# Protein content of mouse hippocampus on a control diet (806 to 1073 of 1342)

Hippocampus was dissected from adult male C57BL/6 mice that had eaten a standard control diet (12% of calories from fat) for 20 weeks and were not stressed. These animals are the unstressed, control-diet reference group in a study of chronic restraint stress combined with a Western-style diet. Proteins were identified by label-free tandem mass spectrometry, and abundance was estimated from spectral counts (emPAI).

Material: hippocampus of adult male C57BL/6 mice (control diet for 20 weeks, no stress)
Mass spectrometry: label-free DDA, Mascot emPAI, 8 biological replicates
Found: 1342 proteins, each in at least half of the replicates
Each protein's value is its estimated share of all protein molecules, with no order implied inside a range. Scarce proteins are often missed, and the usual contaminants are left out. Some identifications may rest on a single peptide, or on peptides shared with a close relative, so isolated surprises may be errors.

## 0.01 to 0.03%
symbol	protein
Abhd12	Lysophosphatidylserine lipase ABHD12
Acot1	Acyl-coenzyme A thioesterase 1
Acot9	Acyl-coenzyme A thioesterase 9, mitochondrial
Acsl6	Long-chain-fatty-acid--CoA ligase 6
Actn4	Alpha-actinin-4
Add3	Gamma-adducin
Aifm1	Apoptosis-inducing factor 1, mitochondrial
Akap5	A-kinase anchor protein 5
Aldh9a1	4-trimethylaminobutyraldehyde dehydrogenase
Ank2	Ankyrin-2
Ap1m1	AP-1 complex subunit mu-1
Apoa1	Apolipoprotein A-I
Aprt	Adenine phosphoribosyltransferase
Arf6	ADP-ribosylation factor 6
Arfgap1	ADP-ribosylation factor GTPase-activating protein 1
Arfip2	Arfaptin-2
Arl1	ADP-ribosylation factor-like protein 1
Arrb1	Beta-arrestin-1
Ass1	Argininosuccinate synthase
Atf1	Cyclic AMP-dependent transcription factor ATF-1
Atp1b3	Sodium/potassium-transporting ATPase subunit beta-3
Atp8a1	Phospholipid-transporting ATPase IA
Atxn10	Ataxin-10
B2m	Beta-2-microglobulin
Blvrb	Flavin reductase (NADPH)
Bst2	Bone marrow stromal antigen 2
C1qbp	Complement component 1 Q subcomponent-binding protein, mitochondrial
Cab39	Calcium-binding protein 39
Cacna2d1	Voltage-dependent calcium channel subunit alpha-2/delta-1
Camk2g	Calcium/calmodulin-dependent protein kinase type II subunit gamma
Camk4	Calcium/calmodulin-dependent protein kinase type IV
Cd47	Leukocyte surface antigen CD47
Cd9	CD9 antigen
Cdk5	Cyclin-dependent kinase 5
Chchd6	MICOS complex subunit Mic25
Chgb	Secretogranin-1
Clic4	Chloride intracellular channel protein 4
Clpp	ATP-dependent Clp protease proteolytic subunit, mitochondrial
Cops3	COP9 signalosome complex subunit 3
Cops4	COP9 signalosome complex subunit 4
Coro2b	Coronin-2B
Crk	Adapter molecule crk
Cryz	Quinone oxidoreductase
Csnk2a1	Casein kinase II subunit alpha
Cspg5	Chondroitin sulfate proteoglycan 5
CT027_MOUSE	UPF0687 protein C20orf27 homolog
Ctbp1	C-terminal-binding protein 1
Ctnna2	Catenin alpha-2
Ctnnb1	Catenin beta-1
Cyfip1	Cytoplasmic FMR1-interacting protein 1
Cygb	Cytoglobin
Cyria	CYFIP-related Rac1 interactor A
Dars1	Aspartate--tRNA ligase, cytoplasmic
Dctn1	Dynactin subunit 1
Dhrs1	Dehydrogenase/reductase SDR family member 1
Dlg4	Disks large homolog 4
Dmtn	Dematin
Dmxl2	DmX-like protein 2
Dnaja1	DnaJ homolog subfamily A member 1
Dnaja2	DnaJ homolog subfamily A member 2
Dnajb2	DnaJ homolog subfamily B member 2
Dync1i1	Cytoplasmic dynein 1 intermediate chain 1
Ehd1	EH domain-containing protein 1
Eif4e	Eukaryotic translation initiation factor 4E
Eif4h	Eukaryotic translation initiation factor 4H
Erp29	Endoplasmic reticulum resident protein 29
Etfdh	Electron transfer flavoprotein-ubiquinone oxidoreductase, mitochondrial
Fahd2	Fumarylacetoacetate hydrolase domain-containing protein 2A
Fbxo2	F-box only protein 2
Fn3krp	Ketosamine-3-kinase
Frrs1l	DOMON domain-containing protein FRRS1L
Fth1	Ferritin heavy chain
Ganab	Neutral alpha-glucosidase AB
Gja1	Gap junction alpha-1 protein
Glrx3	Glutaredoxin-3
Glrx5	Glutaredoxin-related protein 5, mitochondrial
Gmps	GMP synthase [glutamine-hydrolyzing]
Gnb5	Guanine nucleotide-binding protein subunit beta-5
Gphn	Gephyrin
Gps1	COP9 signalosome complex subunit 1
Gpx4	Phospholipid hydroperoxide glutathione peroxidase GPX4
Grpel1	GrpE protein homolog 1, mitochondrial
Gsk3a	Glycogen synthase kinase-3 alpha
Gsk3b	Glycogen synthase kinase-3 beta
Gstz1	Maleylacetoacetate isomerase
H2ac4	Histone H2A type 1-B
Hdgf	Hepatoma-derived growth factor
Hdhd2	Haloacid dehalogenase-like hydrolase domain-containing protein 2
Hepacam	Hepatic and glial cell adhesion molecule
Hmgcl	Hydroxymethylglutaryl-CoA lyase, mitochondrial
Hnrnpa0	Heterogeneous nuclear ribonucleoprotein A0
Hnrnpa1	Heterogeneous nuclear ribonucleoprotein A1
Igsf8	Immunoglobulin superfamily member 8
Itpka	Inositol-trisphosphate 3-kinase A
Jpt1	Jupiter microtubule associated homolog 1
Kbtbd11	Kelch repeat and BTB domain-containing protein 11
Kctd12	BTB/POZ domain-containing protein KCTD12
Kiaa0513	Uncharacterized protein KIAA0513
Kiss1	Metastasis-suppressor KiSS-1
Letm1	Mitochondrial proton/calcium exchanger protein
Map2k4	Dual specificity mitogen-activated protein kinase kinase 4
Map2k6	Dual specificity mitogen-activated protein kinase kinase 6
Map4	Microtubule-associated protein 4
Mcee	Methylmalonyl-CoA epimerase, mitochondrial
Mcts1	Malignant T-cell-amplified sequence 1
Mff	Mitochondrial fission factor
Micos13	MICOS complex subunit MIC13
Mpi	Mannose-6-phosphate isomerase
Mtch2	Mitochondrial carrier homolog 2
Mtnd1	NADH-ubiquinone oxidoreductase chain 1
Mtx2	Metaxin-2
Myl9	Myosin regulatory light polypeptide 9
Myog	Myogenin
Naxe	NAD(P)H-hydrate epimerase
Ncan	Neurocan core protein
Ndrg3	Protein NDRG3
Ndrg4	Protein NDRG4
Ndufb11	NADH dehydrogenase [ubiquinone] 1 beta subcomplex subunit 11, mitochondrial
Ndufb8	NADH dehydrogenase [ubiquinone] 1 beta subcomplex subunit 8, mitochondrial
Necab2	N-terminal EF-hand calcium-binding protein 2
Nfu1	NFU1 iron-sulfur cluster scaffold homolog, mitochondrial
Nptxr	Neuronal pentraxin receptor
Nrcam	Neuronal cell adhesion molecule
Nrn1	Neuritin
Nucb2	Nucleobindin-2
Nudc	Nuclear migration protein nudC
Nutf2	Nuclear transport factor 2
Omg	Oligodendrocyte-myelin glycoprotein
Paics	Bifunctional phosphoribosylaminoimidazole carboxylase/phosphoribosylaminoimidazole succinocarboxamide synthetase
Pc	Pyruvate carboxylase, mitochondrial
Pcca	Propionyl-CoA carboxylase alpha chain, mitochondrial
Pdcd6	Programmed cell death protein 6
Pdcd6ip	Programmed cell death 6-interacting protein
Pde2a	cGMP-dependent 3',5'-cyclic phosphodiesterase
Pfdn5	Prefoldin subunit 5
Picalm	Phosphatidylinositol-binding clathrin assembly protein
Pip4k2a	Phosphatidylinositol 5-phosphate 4-kinase type-2 alpha
Pip4k2b	Phosphatidylinositol 5-phosphate 4-kinase type-2 beta
Pithd1	PITH domain-containing protein 1
Pls3	Plastin-3
Ppm1a	Protein phosphatase 1A
Ppm1e	Protein phosphatase 1E
Ppm1h	Protein phosphatase 1H
Ppp2r5e	Serine/threonine-protein phosphatase 2A 56 kDa regulatory subunit epsilon isoform
Ppp5c	Serine/threonine-protein phosphatase 5
Prkacb	cAMP-dependent protein kinase catalytic subunit beta
Prkcsh	Glucosidase 2 subunit beta
Prl3c1	Prolactin-3C1
Prnp	Major prion protein
Prxl2b	Prostamide/prostaglandin F synthase
Psma4	Proteasome subunit alpha type-4
Psmb7	Proteasome subunit beta type-7
Psmc1	26S proteasome regulatory subunit 4
Psmc4	26S proteasome regulatory subunit 6B
Psmc5	26S proteasome regulatory subunit 8
Psmd2	26S proteasome non-ATPase regulatory subunit 2
Psmd4	26S proteasome non-ATPase regulatory subunit 4
Psmd7	26S proteasome non-ATPase regulatory subunit 7
Ptk2b	Protein-tyrosine kinase 2-beta
Ptpn11	Tyrosine-protein phosphatase non-receptor type 11
Ptrh2	Peptidyl-tRNA hydrolase 2, mitochondrial
Rab18	Ras-related protein Rab-18
Rad23b	UV excision repair protein RAD23 homolog B
Ralyl	RNA-binding Raly-like protein
Rcn2	Reticulocalbin-2
Rfk	Riboflavin kinase
Rock2	Rho-associated protein kinase 2
Rpl11	Large ribosomal subunit protein uL5
Rpl12	Large ribosomal subunit protein uL11
Rpl15	Large ribosomal subunit protein eL15
Rpl21	Large ribosomal subunit protein eL21
Rpl26	Large ribosomal subunit protein uL24
Rpl27	Large ribosomal subunit protein eL27
Rpl29	Large ribosomal subunit protein eL29
Rpl31	Large ribosomal subunit protein eL31
Rpl7	Large ribosomal subunit protein uL30
Rpl7a	Large ribosomal subunit protein eL8
Rpl8	Large ribosomal subunit protein uL2
Rpn1	Dolichyl-diphosphooligosaccharide--protein glycosyltransferase subunit 1
Rps11	Small ribosomal subunit protein uS17
Rps13	Small ribosomal subunit protein uS15
Rps6	Small ribosomal subunit protein eS6
Rpsa	Small ribosomal subunit protein uS2
Sar1a	Small COPII coat GTPase SAR1A
Scamp3	Secretory carrier-associated membrane protein 3
Sec22b	Vesicle-trafficking protein SEC22b
Septin9	Septin-9
Serbp1	Plasminogen activator inhibitor 1 RNA-binding protein
Slc4a4	Electrogenic sodium bicarbonate cotransporter 1
Slc6a1	Sodium- and chloride-dependent GABA transporter 1
Slc6a11	Sodium- and chloride-dependent GABA transporter 3
Slc6a17	Sodium-dependent neutral amino acid transporter SLC6A17
Slc8a1	Sodium/calcium exchanger 1
Spcs2	Signal peptidase complex subunit 2
Srsf2	Serine/arginine-rich splicing factor 2
Stk39	STE20/SPS1-related proline-alanine-rich protein kinase
Strap	Serine-threonine kinase receptor-associated protein
Stx12	Syntaxin-12
Sugt1	Protein SGT1 homolog
Sumo2	Small ubiquitin-related modifier 2
Sypl1	Synaptophysin-like protein 1
Tardbp	TAR DNA-binding protein 43
Tbcb	Tubulin-folding cofactor B
Tf	Serotransferrin
Timm10	Mitochondrial import inner membrane translocase subunit Tim10
Tmed2	Transmembrane emp24 domain-containing protein 2
Tmx4	Thioredoxin-related transmembrane protein 4
Tnfaip8l3	Tumor necrosis factor alpha-induced protein 8-like protein 3
Tollip	Toll-interacting protein
Tpd52l2	Tumor protein D54
Tprg1l	Tumor protein p63-regulated gene 1-like protein
Tspan7	Tetraspanin-7
Ttyh1	Protein tweety homolog 1
Txn2	Thioredoxin, mitochondrial
Txnl1	Thioredoxin-like protein 1
Ube2o	(E3-independent) E2 ubiquitin-conjugating enzyme UBE2O
Vdac3	Non-selective voltage-gated ion channel VDAC3
Wars1	Tryptophan--tRNA ligase, cytoplasmic
Wdr7	WD repeat-containing protein 7

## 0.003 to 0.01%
gene	protein name
Abi2	Abl interactor 2
Adam11	Disintegrin and metalloproteinase domain-containing protein 11
Adrm1	Proteasomal ubiquitin receptor ADRM1
Appl1	DCC-interacting protein 13-alpha
Arg1	Arginase-1
Cadm4	Cell adhesion molecule 4
Capn2	Calpain-2 catalytic subunit
Ccsap	Centriole, cilia and spindle-associated protein
Cdv3	Protein CDV3
Comtd1	Catechol O-methyltransferase domain-containing protein 1
Cops7a	COP9 signalosome complex subunit 7a
Coq9	Ubiquinone biosynthesis protein COQ9, mitochondrial
Cpne4	Copine-4
Creb5	Cyclic AMP-responsive element-binding protein 5
Dlg1	Disks large homolog 1
Ezr	Ezrin
Guk1	Guanylate kinase
Hacd3	Very-long-chain (3R)-3-hydroxyacyl-CoA dehydratase 3
Hmox2	Heme oxygenase 2
Iars2	Isoleucine--tRNA ligase, mitochondrial
Khsrp	Far upstream element-binding protein 2
Lingo1	Leucine-rich repeat and immunoglobulin-like domain-containing nogo receptor-interacting protein 1
Lrpprc	Leucine-rich PPR motif-containing protein, mitochondrial
Mapk10	Mitogen-activated protein kinase 10
Mat2b	Methionine adenosyltransferase 2 subunit beta
Mmtag2	Multiple myeloma tumor-associated protein 2 homolog
Nceh1	Neutral cholesterol ester hydrolase 1
Pdia4	Protein disulfide-isomerase A4
Pgd	6-phosphogluconate dehydrogenase, decarboxylating
Pip4k2c	Phosphatidylinositol 5-phosphate 4-kinase type-2 gamma
Prep	Prolyl endopeptidase
Prkar1a	cAMP-dependent protein kinase type I-alpha regulatory subunit
Prkce	Protein kinase C epsilon type
Prpsap2	Phosphoribosyl pyrophosphate synthase-associated protein 2
Psmd11	26S proteasome non-ATPase regulatory subunit 11
Psmd12	26S proteasome non-ATPase regulatory subunit 12
Psmd13	26S proteasome non-ATPase regulatory subunit 13
Rras2	Ras-related protein R-Ras2
Rrp36	Ribosomal RNA processing protein 36 homolog
Slc1a4	Neutral amino acid transporter A
Slc4a10	Sodium-driven chloride bicarbonate exchanger
Sparcl1	SPARC-like protein 1
Stam	Signal transducing adapter molecule 1
Timm50	Mitochondrial import inner membrane translocase subunit TIM50
Txnrd1	Thioredoxin reductase 1, cytoplasmic
Ubqln2	Ubiquilin-2
Ubxn6	UBX domain-containing protein 6
Xpnpep1	Xaa-Pro aminopeptidase 1
Yars1	Tyrosine--tRNA ligase, cytoplasmic